## LPC O-24:2

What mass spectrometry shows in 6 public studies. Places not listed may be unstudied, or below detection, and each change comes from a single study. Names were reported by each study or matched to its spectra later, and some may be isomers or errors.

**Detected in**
blood plasma (Mus musculus): 3 studies
blood plasma (Homo sapiens): 1 study
heart (Mus musculus): 1 study

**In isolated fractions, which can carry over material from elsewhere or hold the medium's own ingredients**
kidney cortex, mitochondria (Rattus norvegicus): 1 study

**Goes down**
lauric acid-rich diet vs normal chow, both with vehicle, in plasma of female mice with experimental autoimmune encephalomyelitis: 3.7-fold (n=9)